# PF3D7_1364000 (Swt1-like HEPN domain-containing protein), Plasmodium falciparum

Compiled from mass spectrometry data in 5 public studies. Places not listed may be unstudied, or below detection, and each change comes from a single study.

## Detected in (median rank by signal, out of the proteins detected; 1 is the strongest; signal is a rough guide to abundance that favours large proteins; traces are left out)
  gametocytes — rank 1700 of 4300 (1 study)
  cultured cells — rank 2400 of 3800 (2 studies, 2300 to 2600)
  asexual blood stage (Plasmodium falciparum with Homo sapiens) — rank 3500 of 5900 (1 study)

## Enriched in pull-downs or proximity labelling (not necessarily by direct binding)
  rapalog-induced miniTurbo recruitment to PfVPS13L1 vs no rapalog — streptavidin pull-downs from Plasmodium falciparum 3D7 blood-stage parasites expressing 2xFKBP-tagged PfVPS13L1 and FRB-miniTurbo — 2-fold (n=4)
  PhIL1-BirA-GFP with biotin vs wild-type 3D7 with biotin — streptavidin pull-downs from Plasmodium falciparum PfPhIL1-BirA-GFP blood-stage parasites vs streptavidin pull-downs from Plasmodium falciparum 3D7 blood-stage parasites — 9.1-fold (n=2)